ATP5F1B (ATP synthase subunit beta), Macaca mulatta [F6SIE0]

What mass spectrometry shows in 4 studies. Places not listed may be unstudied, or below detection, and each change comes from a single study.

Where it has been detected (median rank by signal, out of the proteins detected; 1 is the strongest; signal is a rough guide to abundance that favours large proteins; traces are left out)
- kidney [#10 of 5900 (1 study)]
- heart [#11 of 3300 (1 study)]
- hypothalamus [#16 of 6100 (1 study)]
- superior temporal gyrus [#16 of 6000 (1 study)]
- hippocampus [#25 of 5800 (1 study)]
- frontal pole [#29 of 6000 (1 study)]
- adrenal gland [#32 of 7100 (1 study)]
- duodenum [#31 of 5900 (1 study)]
- primary visual cortex [#15 of 1200 (1 study)]
- entorhinal cortex [#18 of 1300 (1 study)]
- dorsolateral prefrontal cortex [#17 of 1100 (1 study)]
- stomach [#50 of 6600 (1 study)]
- thymus [#51 of 6800 (1 study)]
- liver [#45 of 4900 (1 study)]
- cecum [#53 of 6500 (1 study)]
- pituitary gland [#58 of 7200 (1 study)]
- fallopian tube [#61 of 6400 (1 study)]
- ileocecum [#62 of 5300 (1 study)]
- spleen [#76 of 6400 (1 study)]
- lung [#88 of 6200 (1 study)]
- skeletal muscle [#53 of 2000 (1 study)]
- skin of back [#91 of 5300 (1 study)]
- uterus [#87 of 4800 (1 study)]
- ovary [#86 of 4400 (1 study)]
- facial skin [#81 of 3400 (1 study)]
- pancreas [#110 of 5300 (1 study)]
- femoral artery [#95 of 3500 (1 study)]
- aortic arch [#120 of 4800 (1 study)]
- carotid artery [#140 of 4500 (1 study)]
- femoral vein [#140 of 3300 (1 study)]
- seminal plasma [#680 of 1600 (1 study)]

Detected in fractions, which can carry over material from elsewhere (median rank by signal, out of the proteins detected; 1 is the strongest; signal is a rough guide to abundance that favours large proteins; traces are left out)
- prefrontal cortex, heat-stable fraction [#300 of 1200 (1 study)]